# Rattus norvegicus Vezf1 (Vascular endothelial zinc finger 1) [F1M8R0]

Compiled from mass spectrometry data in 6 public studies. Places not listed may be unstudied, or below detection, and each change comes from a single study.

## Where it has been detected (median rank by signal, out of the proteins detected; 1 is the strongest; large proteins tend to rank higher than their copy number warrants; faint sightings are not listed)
* thymus — no. 2000 of 3800 (1 study)
* Sertoli cells — no. 2600 of 4400 (1 study)
* INS-1E cells — no. 4800 of 10000 (1 study)
* cultured neuronal cells — no. 4100 of 6300 (1 study)
* neurointermediate lobe of pituitary — no. 5000 of 7800 (1 study)
* bone marrow mesenchymal stromal cells — no. 5000 of 7300 (1 study)

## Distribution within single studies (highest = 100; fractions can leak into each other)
* fractions of INS-1E cells: membranes 100, whole 52, nucleus 40

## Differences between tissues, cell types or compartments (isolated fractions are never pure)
* Rattus norvegicus INS-1E cells | membrane fraction vs total lysate | 1.5x higher (n=3)